Uncharacterized protein YccU (yccU), Escherichia coli

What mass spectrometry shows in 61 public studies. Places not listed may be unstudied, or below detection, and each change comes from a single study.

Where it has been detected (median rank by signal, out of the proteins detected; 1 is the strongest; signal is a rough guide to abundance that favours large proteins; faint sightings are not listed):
- biofilm	#410 of 2100 (2 studies, 170 to 640)
- cultured cells (Escherichia coli with Escherichia phage hildybeyeler)	#470 of 2400 (1 study)
- cultured cells	#650 of 1800 (53 studies, middle half 480 to 870)
- adhered cells	#520 of 1000 (1 study)
- cultured cells (Escherichia coli with Piromyces finnis)	#670 of 1600 (1 study)
- cultured cells (Escherichia coli with Escherichia virus T7)	#950 of 2700 (1 study)
- cultured cells (Escherichia coli with Eggerthella lenta)	#690 of 1300 (1 study)

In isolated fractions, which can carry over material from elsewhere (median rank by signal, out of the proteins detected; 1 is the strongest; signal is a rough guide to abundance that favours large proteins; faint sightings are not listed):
- cultured cells, insoluble fraction	#280 of 2200 (1 study)
- culture medium (Escherichia phage lambda with Escherichia coli)	#400 of 1500 (1 study)
- cultured cells, soluble fraction	#500 of 2100 (1 study)

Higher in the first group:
- pta mutant vs wild type — Escherichia coli cells — 2.7x (n=3)
- fur deletion vs wild type, aerobic growth — Escherichia coli K-12 MG1655 cells grown in MOPS glucose minimal medium — 1.6x (n=3)
- exponential phase vs lag phase — Escherichia coli K-12 DH5α cells grown in M9LB medium — 1.4x (n=3)
- early stationary phase vs exponential phase — Escherichia coli K-12 DH5α cells grown in M9LB medium — 1.7x (n=3)
- early stationary phase vs exponential phase — OOPS interphase (protein-RNA adducts) from UV-cross-linked Escherichia coli K-12 DH5α cells grown in M9LB medium — 1.6x (n=3)

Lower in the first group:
- dnaKJ deletion vs wild type — Escherichia coli MG1655 cells grown in LB — 1.9x (n=2)
- dnaKJ and lon deletion vs wild type — Escherichia coli MG1655 cells grown in LB — 1.8x (n=2)
- aerobic vs anaerobic growth, wild type — Escherichia coli K-12 MG1655 cells grown in MOPS glucose minimal medium — 1.7x (n=3)
- 90 min outgrowth vs stationary phase (0 min) — Escherichia coli K-12 cells growing in LB — 5x (n=2)
- hfq deletion vs wild type — Escherichia coli K-12 MG1655 cells grown in Gutnick minimal medium and nitrogen-starved for 24 h — 1.7x (n=3)
- 5x rnpA49 amplification vs rnpA49 parent, both at 40 C — Escherichia coli K-12 MG1655 cultures — 1.3x (n=2)
- evolved K4Me1 vs K4e parental strain, during mevalonate production — engineered formatotrophic Escherichia coli K4 strains carrying the mevalonate pathway plasmid — 3.5x (n=4)
- evolved K4Me2 vs K4e parental strain, during mevalonate production — engineered formatotrophic Escherichia coli K4 strains carrying the mevalonate pathway plasmid — 8.7x (n=4)
- evolved K4Me1 vs K4e parental strain — engineered formatotrophic Escherichia coli K4 strains — 1.9x (n=3)
- evolved K4Me2 vs K4e parental strain — engineered formatotrophic Escherichia coli K4 strains — 1.7x (n=3)
- glucose plus casamino acids vs glucose only, strain LY177 — Escherichia coli cells grown in M9 minimal medium — 1.6x (n=3)